**Arabidopsis thaliana Alpha/beta-Hydrolases superfamily protein (MAGL8)**

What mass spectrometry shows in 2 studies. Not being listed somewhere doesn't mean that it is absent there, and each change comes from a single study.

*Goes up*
• seeds of Arabidopsis thaliana accession Col-0; imbibed (48 h) vs after-ripened seeds, monosomal fraction: quantified only in Col IM mono (n=3)

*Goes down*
• seeds of Arabidopsis thaliana accession Cvi-0 vs seeds of Arabidopsis thaliana accession Col-0; Cvi-0 vs Col-0, imbibed seeds, monosomal fraction: 6.4x (n=3)

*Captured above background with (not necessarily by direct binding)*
• streptavidin pull-downs from roots of Arabidopsis thaliana seedlings fed biotin; CASP1-TurboID vs cytosolic TurboID: 31x (n=3)